## XP_013845657.1 – small glutamine-rich tetratricopeptide repeat-containing protein alpha isoform X1, Sus scrofa

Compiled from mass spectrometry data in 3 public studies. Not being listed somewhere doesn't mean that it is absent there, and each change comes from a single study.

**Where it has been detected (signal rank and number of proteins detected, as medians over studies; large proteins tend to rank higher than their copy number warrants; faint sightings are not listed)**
- heart — #870 of 1700 (1 study)
- skeletal muscle (thigh) — #920 of 1700 (1 study)
- skeletal muscle — #1100 of 2100 (1 study)
- muscle satellite cells — #1200 of 2700 (1 study)
- skeletal muscle (upper arm) — #1000 of 1600 (1 study)